TG 18:1_38:7

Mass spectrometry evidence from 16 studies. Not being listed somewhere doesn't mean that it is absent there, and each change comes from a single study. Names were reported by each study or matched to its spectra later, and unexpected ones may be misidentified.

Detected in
- blood plasma (Homo sapiens) — 4 studies
- liver (Mus musculus) — 2 studies
- blood serum (Bos taurus) — 1 study
- blood serum (Homo sapiens) — 1 study
- umbilical cord blood plasma (Homo sapiens) — 1 study
- feces (Homo sapiens) — 1 study
- A549 cells (Homo sapiens) — 1 study
- bone marrow-derived macrophages (Mus musculus) — 1 study
- liver tumor (Mus musculus) — 1 study
- blood plasma (Mus musculus) — 1 study
- white adipose tissue (Myotis lucifugus) — 1 study
- liver (Rattus norvegicus) — 1 study

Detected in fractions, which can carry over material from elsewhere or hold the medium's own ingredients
- SH-SY5Y cells, endolysosomes (Homo sapiens) — 1 study

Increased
- long-chain triglyceride ketogenic diet vs control diet — plasma of mice bearing A375 human melanoma xenografts — 1.6x (n=11)
- LCT-MCT ketogenic diet vs control diet — plasma of mice bearing A375 human melanoma xenografts — 1.6x (n=10)
- long-chain triglyceride ketogenic diet vs control diet — plasma of mice bearing WM3000 human melanoma xenografts — 1.6x (n=12)
- LCT-MCT ketogenic diet vs control diet — plasma of mice bearing WM3000 human melanoma xenografts — 1.8x (n=12); this study has 4 more such comparisons
- TLR3 ligand (48 h) vs no ligand, both preloaded with acetylated LDL — bone marrow-derived macrophages from male C57BL/6J mice — 3.6x (n=4)
- TLR4 ligand (48 h) vs no ligand, both preloaded with acetylated LDL — bone marrow-derived macrophages from male C57BL/6J mice — 7.7x (n=4)
- TLR7 ligand (48 h) vs no ligand, both preloaded with acetylated LDL — bone marrow-derived macrophages from male C57BL/6J mice — 5.2x (n=4)
- TLR9 ligand (48 h) vs no ligand, both preloaded with acetylated LDL — bone marrow-derived macrophages from male C57BL/6J mice — 1.5x (n=4)
- TLR2 ligand (48 h) vs untreated — bone marrow-derived macrophages from C57BL/6J mice — 2.6x (n=4)
- TLR3 ligand (48 h) vs untreated — bone marrow-derived macrophages from C57BL/6J mice — 24x (n=4)
- TLR4 ligand (48 h) vs untreated — bone marrow-derived macrophages from C57BL/6J mice — 14x (n=4)
- TLR7 ligand (48 h) vs untreated — bone marrow-derived macrophages from C57BL/6J mice — 12x (n=4); this study has 2 more such comparisons
- interferon-gamma vs untreated — bone marrow-derived macrophages from C57BL/6J mice, wild-type — 2.1x (n=4)
- TLR3 ligand vs untreated — bone marrow-derived macrophages from C57BL/6J mice, wild-type — 9.9x (n=4)
- TLR4 ligand vs untreated — bone marrow-derived macrophages from C57BL/6J mice, wild-type — 7.7x (n=4)
- TLR4 ligand plus interferon-gamma vs untreated — bone marrow-derived macrophages from C57BL/6J mice, wild-type — 9.3x (n=4); this study has 2 more such comparisons
- high fat diet vs control diet, both PBS injected — liver of adult male C57BL/6N mice — 6.6x (n=4)